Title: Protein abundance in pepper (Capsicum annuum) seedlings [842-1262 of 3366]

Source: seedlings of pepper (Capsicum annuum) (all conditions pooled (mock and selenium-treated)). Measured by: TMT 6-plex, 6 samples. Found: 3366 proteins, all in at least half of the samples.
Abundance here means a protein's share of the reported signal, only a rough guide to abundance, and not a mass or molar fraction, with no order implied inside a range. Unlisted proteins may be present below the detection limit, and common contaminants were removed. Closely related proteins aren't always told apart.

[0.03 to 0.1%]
CAD1 (Cinnamyl alcohol dehydrogenase 1); MBL1 (Epidermis-specific secreted glycoprotein EP1); MsrB4 (Methionine-R-sulfoxide reductase B4 protein); rps4 (30S ribosomal protein S4, chloroplastic); SPS (Spermidine synthase); T459_00282 (Mitochondrial glycoprotein); T459_00315 (Glutathione peroxidase); T459_00432 (Copper chaperone for superoxide dismutase, chloroplastic/cytosolic); T459_00464 (ATP-dependent Clp protease proteolytic subunit); T459_00497 (Metallo-beta-lactamase domain-containing protein); T459_00516 (Uncharacterized protein).
T459_00923 (Putative plastid-lipid-associated protein 3, chloroplastic); T459_00943 (Protein disulfide-isomerase); T459_01178 (Polyphenol oxidase F, chloroplastic); T459_01218 (MGS-like domain-containing protein); T459_01780 (Cinnamoyl-CoA reductase 1); T459_02104 (Putative acyl-activating enzyme 2); T459_02173 (Amidohydrolase-related domain-containing protein); T459_02513 (Carotenoid 9,10(9,10)-cleavage dioxygenase 1); T459_02663 (40S ribosomal protein S16); T459_03063 (Putative glutathione S-transferase); T459_03166 (Ras-related protein RABH1c).
T459_03948 (HpcH/HpaI aldolase/citrate lyase domain-containing protein); T459_04092 (Proteasome subunit beta type); T459_04197 (14-3-3-like protein); T459_04412 (4-alpha-glucanotransferase DPE2); T459_04414 (4-alpha-glucanotransferase DPE2); T459_04588 (CBS domain-containing protein CBSX1, chloroplastic); T459_04790 (Mitochondrial outer membrane protein porin of 34 kDa); T459_04840 (30S ribosomal protein S21, chloroplastic); T459_05054 (Delta(24)-sterol reductase); T459_05829 (ATP synthase gamma chain, chloroplastic); T459_05993 (Protein TRIGALACTOSYLDIACYLGLYCEROL 2, chloroplastic).
T459_06174 (Acidic endochitinase Q); T459_06209 (Alpha-mannosidase); T459_06363 (Gamma carbonic anhydrase 2, mitochondrial); T459_06557 (Branched-chain-amino-acid aminotransferase); T459_07048 (UDP-glucose 6-dehydrogenase); T459_07126 (Glucose-6-phosphate 1-dehydrogenase); T459_07282 (Metacaspase-4); T459_07348 (C2H2-type domain-containing protein); T459_07887 (Pyruvate kinase); T459_07980 (Enoyl reductase (ER) domain-containing protein); T459_08165 (Aldehyde dehydrogenase family 7 member A1).
T459_08571 (Rhodanese-like domain-containing protein 9, chloroplastic); T459_08891 (50S ribosomal protein L32, chloroplastic); T459_08973 (Lipocalin/cytosolic fatty-acid binding domain-containing protein); T459_09058 (ATP-dependent zinc metalloprotease FTSH 12, chloroplastic); T459_09195 (Alpha-L-fucosidase 1); T459_09386 (Short-chain dehydrogenase TIC 32, chloroplastic); T459_09696 (Small heat shock protein, chloroplastic); T459_09765 (NADH dehydrogenase [ubiquinone] 1 alpha subcomplex subunit 12); T459_10058 (Myb-like domain-containing protein); T459_10098 (17.9 kDa class II heat shock protein); T459_10658 (Uncharacterized protein).
T459_10919 (Hydroxyphenylpyruvate reductase); T459_10926 (Protein disulfide isomerase-like 1-5); T459_11071 (Acylamino-acid-releasing enzyme); T459_11329 (Calcium-dependent protein kinase isoform 2); T459_11700 (Alternative NAD(P)H-ubiquinone oxidoreductase C1, chloroplastic/mitochondrial); T459_12030 (Mitochondrial outer membrane protein porin of 34 kDa); T459_12062 (Aminotransferase class I/classII large domain-containing protein); T459_12137 (Patellin-5); T459_12221 (NAD(P)H-quinone oxidoreductase subunit M, chloroplastic); T459_12272 (F-box domain-containing protein); T459_12302 (V-type proton ATPase subunit D).
T459_12847 (Serine hydroxymethyltransferase); T459_12872 (Xylulose kinase); T459_13336 (EF-hand domain-containing protein); T459_13488 (Catalase); T459_13568 (Methyltransferase type 11 domain-containing protein); T459_13695 (S-formylglutathione hydrolase); T459_14399 (40S ribosomal protein S9); T459_14882 (Dolichyl-diphosphooligosaccharide--protein glycosyltransferase subunit 2); T459_15015 (Gamma-glutamyltranspeptidase 2); T459_15156 (ATP synthase subunit delta, mitochondrial); T459_15467 (Methionine--tRNA ligase).
T459_15548 (W2 domain-containing protein); T459_15617 (Proteasome subunit beta type); T459_15667 (Pectinesterase); T459_15965 (26S protease regulatory subunit 6B-like protein); T459_16150 (Triosephosphate isomerase, cytosolic); T459_16400 (NAD(P)H-quinone oxidoreductase subunit U, chloroplastic); T459_16632 (NADP-dependent oxidoreductase domain-containing protein); T459_16713 (40S ribosomal protein S15); T459_17119 (Vesicle-associated membrane protein); T459_17344 (Threonine synthase, chloroplastic); T459_17586 (Guanine nucleotide-binding protein subunit beta-like protein).
T459_17730 (Hypersensitive-induced response protein 4); T459_17991 (Glutathione peroxidase); T459_18128 (Nudix hydrolase 19, chloroplastic); T459_18149 (Carbamoyl-phosphate synthase large chain); T459_18291 (SHSP domain-containing protein); T459_18398 (50S ribosomal protein L17); T459_18534 (60S ribosomal protein L27); T459_19051 (Purple acid phosphatase); T459_19229 (Nascent polypeptide-associated complex subunit beta); T459_19246 (RNA-binding KH domain-containing protein PEPPER); T459_19754 (Coatomer subunit alpha).
T459_19879 (Protein disulfide-isomerase like 2-2); T459_20435 (GTP-binding protein yptV4); T459_21138 (Putative phenylalanine--tRNA ligase beta subunit); T459_21184 (Glutamate decarboxylase); T459_21757 (K(+) efflux antiporter 1, chloroplastic); T459_22145 (Flowering locus K-like proteiny domain); T459_22335 (Glutathione synthetase); T459_22892 (5-oxoprolinase); T459_22913 (Arginine biosynthesis bifunctional protein ArgJ, chloroplastic); T459_23883 (Citrate synthase); T459_24151 (Heme-binding-like protein At3g10130, chloroplastic).
T459_24567 (Heme oxygenase 1, chloroplastic); T459_24624 (40S ribosomal protein S11); T459_24728 (Ubiquitin-conjugating enzyme E2 N); T459_25343 (Non-specific lipid-transfer protein); T459_25380 (40S ribosomal protein S13); T459_25473 (ATP-dependent Clp protease proteolytic subunit); T459_25515 (Dienelactone hydrolase domain-containing protein); T459_25595 (Vacuolar-sorting receptor 1); T459_25773 (Uncharacterized protein); T459_26128 (Pyruvate kinase); T459_26163 (Fructose-bisphosphate aldolase).
T459_26375 (Histidine triad nucleotide-binding protein 2, mitochondrial); T459_26407 (Nascent polypeptide-associated complex subunit alpha-like protein 3); T459_26857 (AAA+ ATPase domain-containing protein); T459_27945 (Glyceraldehyde-3-phosphate dehydrogenase); T459_28073 (Saccharopine dehydrogenase NADP binding domain-containing protein); T459_28180 (Dicarboxylate transporter 1, chloroplastic); T459_28194 (50S ribosomal protein L14, chloroplastic); T459_28299 (NAD-dependent epimerase/dehydratase domain-containing protein); T459_28664 (Proteasome subunit beta type); T459_28675 (4-coumarate--CoA ligase-like 7); T459_29267 (SufE-like protein 1, chloroplastic/mitochondrial).
T459_29357 (Phospho-2-dehydro-3-deoxyheptonate aldolase); T459_29843 (Rubisco accumulation factor 1, chloroplastic); T459_29880 (Uncharacterized protein); T459_29881 (NAD(P)H-hydrate epimerase); T459_29891 (NADH-ubiquinone reductase complex 1 MLRQ subunit); T459_30045 (Uncharacterized protein); T459_30537 (Ubiquitin carboxyl-terminal hydrolase 7); T459_30557 (14-3-3 protein 2); T459_30580 (6-phosphogluconate dehydrogenase, decarboxylating 1); T459_31024 (Enoyl-CoA hydratase 2, peroxisomal); T459_31137 (60S ribosomal protein L7).
T459_31187 (NADP-dependent alkenal double bond reductase P1); T459_31911 (PB1 domain-containing protein); T459_32044 (3-hydroxyacyl-[acyl-carrier-protein] dehydratase FabZ); T459_32156 (SKP1-like protein 1B); T459_32402 (Embryo-specific protein ATS3B-like); T459_32724 (Thioredoxin-like 3-1, chloroplastic); T459_33032 (Enoyl reductase (ER) domain-containing protein); T459_33084 (Protein CbbY); T459_33359 (Selenium-binding protein 1); T459_33567 (Expansin-like A2); T459_33597 (Pectin acetylesterase).
T459_33600 (Putative carbohydrate esterase); T459_33963 (Putative glutamate--tRNA ligase, cytoplasmic); T459_34103 (40S ribosomal protein S10); T459_34204 (Chaperone protein dnaJ 10); T459_34454 (Putative adenylate kinase 2, chloroplastic); T459_34534 (ABC transporter G family member 7); T459_34591 (Calreticulin); T459_34618 (Metal-independent phosphoserine phosphatase).

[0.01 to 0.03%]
CASHT (Hydroxycinnamoyl-CoA: serotonin N-(Hydroxycinnamoyl)transferase); LEA1 (Desiccation protectant protein Lea14-like protein); MsrB1 (Methionine-R-sulfoxide reductase B1 protein); ndhJ (NAD(P)H-quinone oxidoreductase subunit J, chloroplastic); PLP1 (Patatin); T459_00060 (ABC transporter F family member 3); T459_00144 (Long chain acyl-CoA synthetase 2); T459_00209 (V-type proton ATPase subunit E); T459_00234 (Aspartate carbamoyltransferase, chloroplastic); T459_00398 (UDP-glucose 4,6-dehydratase).
T459_00399 (Phospholipase D); T459_00407 (PGR5-like protein 1A, chloroplastic); T459_00426 (Subtilisin-like protease SBT1.7); T459_00716 (50S ribosomal protein L19-1, chloroplastic); T459_00836 (Pentatricopeptide repeat-containing protein, chloroplastic); T459_00848 (Acetylornithine deacetylase); T459_00929 (Putative inactive shikimate kinase like 2, chloroplastic); T459_01011 (Ubiquitin-fold modifier 1); T459_01068 (Nudix hydrolase 3); T459_01197 (Tryptophan--tRNA ligase, cytoplasmic).
T459_01209 (Uncharacterized protein); T459_01280 (L-arabinokinase); T459_01299 (Synaptotagmin-4-like); T459_01409 (Fructose-bisphosphate aldolase); T459_01423 (Thylakoid lumenal 19 kDa protein, chloroplastic); T459_01480 (3-phosphoshikimate 1-carboxyvinyltransferase); T459_01538 (UPF0061 protein); T459_01583 (3-oxo-Delta(4,5)-steroid 5-beta-reductase); T459_01613 (Peroxidase); T459_01837 (4-diphosphocytidyl-2-C-methyl-D-erythritol kinase, chloroplastic).
T459_01882 (5-methyltetrahydropteroyltriglutamate--homocysteine methyltransferase 2); T459_02159 (Galactokinase); T459_02259 (60S ribosomal protein L10a); T459_02279 (DNA-directed RNA polymerase subunit beta); T459_02338 (Dihydrolipoamide acetyltransferase component of pyruvate dehydrogenase complex); T459_02534 (ATP-dependent Clp protease proteolytic subunit); T459_02583 (Protein RETICULATA-RELATED 4, chloroplastic-like); T459_02904 (Metalloenzyme domain-containing protein); T459_03429 (Protein HIGH CHLOROPHYLL FLUORESCENCE PHENOTYPE 173, chloroplastic); T459_03441 (Water stress and hypersensitive response domain-containing protein).
T459_03592 (Protein trichome birefringence-like 40); T459_03608 (AB hydrolase-1 domain-containing protein); T459_03609 (DUF538 domain-containing protein); T459_03938 (Nucleoside diphosphate kinase); T459_04200 (Ubiquitin receptor RAD23c); T459_04628 (Methylesterase 1); T459_04750 (Protease Do-like 8, chloroplastic); T459_04807 (Altered inheritance of mitochondria protein 32); T459_04964 (Inositol-1-monophosphatase); T459_04978 (Gamma-soluble NSF attachment protein).
T459_05543 (Eukaryotic translation initiation factor 3 subunit D); T459_05792 (Protein MOTHER of FT and TFL1); T459_05883 (Thioredoxin); T459_05995 (DUF4220 domain-containing protein); T459_06115 (UspA domain-containing protein); T459_06142 (Amine oxidase domain-containing protein); T459_06199 (3-dehydroquinate synthase, chloroplastic); T459_06204 (Plant heme peroxidase family profile domain-containing protein); T459_06897 (Ferredoxin-thioredoxin reductase, catalytic chain); T459_07012 (Uncharacterized protein).
T459_07068 (Titin-like); T459_07106 (Succinate dehydrogenase [ubiquinone] iron-sulfur subunit, mitochondrial); T459_07155 (Sulfite oxidase); T459_07472 (Peptidoglycan binding-like domain-containing protein); T459_07599 (7-hydroxymethyl chlorophyll a reductase, chloroplastic); T459_07818 (Plant/T31B5-30 protein); T459_07860 (NAD(P)H-quinone oxidoreductase subunit N, chloroplastic); T459_08089 (Lipoxygenase); T459_08102 (Germin-like protein 1); T459_08293 (Serine aminopeptidase S33 domain-containing protein).
T459_08303 (Translocase of chloroplast, chloroplastic); T459_08359 (Protease Do-like 2, chloroplastic); T459_08932 (Rho termination factor-like N-terminal domain-containing protein); T459_09005 (Translocase of chloroplast); T459_09014 (Superoxide dismutase); T459_09045 (30S ribosomal protein S16, chloroplastic); T459_09050 (ATP synthase subunit b, chloroplastic); T459_09085 (Putative plastid-lipid-associated protein 13, chloroplastic); T459_09359 (Tripeptidyl-peptidase 2); T459_09404 (Sec-independent protein translocase protein TATB, chloroplastic).
T459_09433 (Cytochrome P450 71A6); T459_09726 (Nascent polypeptide-associated complex subunit alpha-like protein 4); T459_09735 (Stomatin-like protein 2, mitochondrial); T459_09758 (Rubredoxin family protein); T459_09839 (DNA-binding protein SMUBP-2); T459_09847 (Cysteine proteinase inhibitor 6); T459_09863 (Pyruvate dehydrogenase E1 component subunit beta); T459_09972 (UPF0426 protein, chloroplastic); T459_10397 (Carbamoyl-phosphate synthase small chain); T459_10409 (Vesicle transport v-SNARE 12).
T459_10642 (U2 small nuclear ribonucleoprotein A); T459_10688 (Acyl carrier protein); T459_10899 (Aminotransferase class I/classII large domain-containing protein); T459_11136 (Bet v I/Major latex protein domain-containing protein); T459_11588 (Putative serine protease EDA2); T459_11657 (K Homology domain-containing protein); T459_11660 (Thylakoid membrane protein slr0575); T459_11812 (NAD(P)H-quinone oxidoreductase subunit I, chloroplastic); T459_11853 (Long chain acyl-CoA synthetase 9, chloroplastic); T459_12003 (Eukaryotic translation initiation factor 3 subunit F).
T459_12034 (Prohibitin-3, mitochondrial); T459_12261 (2-alkenal reductase (NADP(+)-dependent)); T459_12331 (Ras-related protein RABC2a); T459_12434 (Thioredoxin Y2, chloroplastic); T459_12472 (Light-harvesting complex-like protein OHP2, chloroplastic); T459_12505 (Dehydrogenase/reductase SDR family member 12); T459_12666 (Nitrile-specifier protein 4); T459_12691 (Protein EXORDIUM-like 2); T459_12718 (serine--tRNA ligase); T459_13034 (Isoflavone 2'-hydroxylase-like).
T459_13070 (Protein TIC 22, chloroplastic); T459_13092 (Succinate dehydrogenase subunit 5, mitochondrial); T459_13094 (26S proteasome non-ATPase regulatory subunit 14); T459_13262 (Uncharacterized protein); T459_13476 (Inactive purple acid phosphatase-like protein); T459_13477 (Uncharacterized protein); T459_13633 (Magnesium-chelatase subunit ChlH, chloroplastic); T459_14266 (GEM-like protein 1); T459_14292 (4-hydroxy-4-methyl-2-oxoglutarate aldolase); T459_14565 (phosphoglucomutase (alpha-D-glucose-1,6-bisphosphate-dependent)).
T459_15649 (Calvin cycle protein CP12-2, chloroplastic); T459_16225 (Thylakoid soluble phosphoprotein TSP9); T459_16405 (Remorin); T459_16472 (60S ribosomal protein L36); T459_16580 (Heat shock protein 82); T459_16650 (Rhodanese-like domain-containing protein 14, chloroplastic); T459_16951 (3-isopropylmalate dehydratase small subunit 1); T459_16967 (Non-specific lipid-transfer protein); T459_17187 (50S ribosomal protein L21, chloroplastic); T459_17189 (Inhibitor I9 domain-containing protein).
T459_17304 (Alanine aminotransferase 2); T459_17440 (Protein CURVATURE THYLAKOID 1C, chloroplastic); T459_17497 (Monothiol glutaredoxin-S15, mitochondrial); T459_17507 (Phospholipase D); T459_17783 (3-oxoacyl-[acyl-carrier-protein] reductase, chloroplastic); T459_17863 (40S ribosomal protein SA); T459_17957 (Sigma 54 modulation/S30EA ribosomal protein C-terminal domain-containing protein); T459_18031 (beta-glucosidase); T459_18076 (60S acidic ribosomal protein P2); T459_18089 (UDP-D-apiose/UDP-D-xylose synthase 2).
T459_18302 (Proliferating cell nuclear antigen); T459_18897 (Lipocalin/cytosolic fatty-acid binding domain-containing protein); T459_18956 (Peptidyl-prolyl cis-trans isomerase CYP28, chloroplastic); T459_19248 (60S ribosomal protein L7); T459_19703 (AAA+ ATPase domain-containing protein); T459_19825 (Threonine--tRNA ligase); T459_19982 (Photosynthetic NDH subunit of subcomplex B 4, chloroplastic); T459_19999 (Peroxidase); T459_20168 (Riboflavin synthase); T459_20411 (Peroxisomal and mitochondrial division factor 2-like).
T459_20547 (YdbS-like PH domain-containing protein); T459_20642 (Thioredoxin M1, chloroplastic); T459_20686 (Vesicle-associated protein 4-1); T459_21139 (Dihydroorotate dehydrogenase (quinone), mitochondrial); T459_21150 (Alanine aminotransferase 2); T459_21258 (Lysine--tRNA ligase); T459_21628 (Peptidase A1 domain-containing protein); T459_21701 (La protein 1); T459_21772 (Remorin); T459_21927 (26S proteasome non-ATPase regulatory subunit 6).
T459_22058 (NADPH:quinone oxidoreductase); T459_22100 (40S ribosomal protein S20); T459_22137 (Putative serine--tRNA ligase, cytoplasmic); T459_22197 (Annexin D4); T459_22401 (GST N-terminal domain-containing protein); T459_22428 (40S ribosomal protein S14); T459_22430 (Sorting nexin 1); T459_22447 (Late embryogenesis abundant protein ECP63-like domain-containing protein); T459_22451 (60S ribosomal protein L24); T459_22512 (Peptidyl-prolyl cis-trans isomerase FKBP16-4, chloroplastic).
T459_22567 (S-adenosylmethionine synthase); T459_22658 (DnaJ protein P58IPK-like protein); T459_22823 (Thioredoxin-like protein AAED1, chloroplastic); T459_23279 (Peptidylprolyl isomerase); T459_23511 (WRKY domain-containing protein); T459_23527 (Protein LOW PSII ACCUMULATION 1, chloroplastic); T459_23629 (D-xylose-proton symporter-like 1); T459_23638 (DOMON domain-containing protein); T459_23672 (Thioredoxin H9); T459_23728 (3-hydroxyisobutyryl-CoA hydrolase-like protein 5).
T459_24190 (Fe-S cluster assembly factor, chloroplastic); T459_24356 (Mitogen-activated protein kinase kinase 1); T459_24389 (DUF985 domain-containing protein); T459_24719 (Transmembrane protein); T459_24795 (Ribose-phosphate pyrophosphokinase 4); T459_24828 (60S ribosomal protein L11); T459_25097 (Peroxisomal membrane protein 11C); T459_25543 (Cold shock domain-containing protein 4); T459_25597 (Signal recognition particle subunit SRP72); T459_25759 (Adenosine kinase).
T459_26063 (Thylakoid lumenal 15.0 kDa protein 2, chloroplastic); T459_26119 (Carotene epsilon-monooxygenase, chloroplastic); T459_26203 (Heme-binding-like protein, chloroplastic); T459_26266 (Late embryogenesis abundant protein LEA-2 subgroup domain-containing protein); T459_26271 (Coatomer subunit beta); T459_26388 (GrpE protein homolog); T459_26468 (TBCC domain-containing protein 1); T459_26635 (Enoyl-[acyl-carrier-protein] reductase); T459_26636 (Zinc finger CCCH domain-containing protein 14); T459_26752 (Fructose-bisphosphate aldolase).
T459_26822 (Glutamine--tRNA ligase); T459_27395 (Single-stranded DNA-binding protein WHY1, chloroplastic); T459_27590 (Threonine--tRNA ligase, cytoplasmic); T459_27796 (Eukaryotic translation initiation factor 4B2-like); T459_27897 (Photosystem II CP47 reaction center protein); T459_28036 (Serine/threonine-protein kinase STN7, chloroplastic); T459_28056 (Outer envelope protein 80, chloroplastic); T459_28426 (Indole-3-acetaldehyde oxidase); T459_28658 (NADP-dependent oxidoreductase domain-containing protein); T459_28689 (Putative inactive purple acid phosphatase 14).
T459_28711 (Superoxide dismutase); T459_28715 (Pheophorbide a oxygenase, chloroplastic); T459_28870 (Enoyl reductase (ER) domain-containing protein); T459_28896 (Uncharacterized protein); T459_28905 (ATP-dependent zinc metalloprotease FTSH 4, mitochondrial); T459_29324 (Kinesin motor domain-containing protein); T459_29344 (14-3-3 protein 10); T459_29403 (Methylenetetrahydrofolate reductase); T459_29622 (Histone H2B); T459_29785 (Uricase).
T459_29993 (26S proteasome non-ATPase regulatory subunit 12-like protein B); T459_30084 (S-adenosylmethionine carrier 1, chloroplastic/mitochondrial); T459_30328 (Isopentenyl-diphosphate Delta-isomerase II); T459_30407 (Chaperone protein ClpC1, chloroplastic); T459_30507 (Cytochrome c oxidase subunit 5b-1, mitochondrial); T459_30965 (SCP2 domain-containing protein); T459_30989 (Ornithine carbamoyltransferase); T459_31165 (Carboxyl-terminal-processing peptidase 2, chloroplastic); T459_31412 (Ubiquitin-40S ribosomal protein S27a); T459_31425 (50S ribosomal protein L18).
T459_31699 (Carboxypeptidase); T459_31727 (N-acetyl-gamma-glutamyl-phosphate reductase); T459_31732 (AB hydrolase-1 domain-containing protein); T459_31946 (Dynamin-related protein 3B); T459_31950 (fructose-bisphosphatase); T459_32001 (Dicarboxylate transporter 2.1, chloroplastic); T459_32012 (Phospho-2-dehydro-3-deoxyheptonate aldolase); T459_32033 (Copper-transporting ATPase PAA1, chloroplastic); T459_32254 (Putative zinc metalloprotease EGY3, chloroplastic); T459_32411 (Transmembrane 9 superfamily member).
T459_32997 (Mannosylglycoprotein endo-beta-mannosidase); T459_33002 (Acyl-CoA-binding domain-containing protein 4); T459_33046 (Thioredoxin M3, chloroplastic); T459_33207 (Proliferation-associated protein 2G4); T459_33383 (At4g15545-like C-terminal domain-containing protein); T459_33423 (Cell division cycle protein 48-like protein); T459_33424 (Carboxypeptidase); T459_33474 (Protein argonaute 2); T459_33518 (Kynurenine formamidase); T459_33937 (PHD finger protein ALFIN-LIKE 6).
T459_33986 (Protein ROOT HAIR DEFECTIVE 3 homolog); T459_34029 (Adenylyl cyclase-associated protein); T459_34138 (Protein STRICTOSIDINE SYNTHASE-LIKE 3); T459_34155 (Putative cysteine desulfurase); T459_34727 (Anthranilate synthase alpha subunit 1, chloroplastic); T459_34844 (Carboxypeptidase); T459_34845 (Phosphoglycerate mutase-like protein 4); T459_34874 (Protein IN2-1-like protein B); upa7a (Expansin).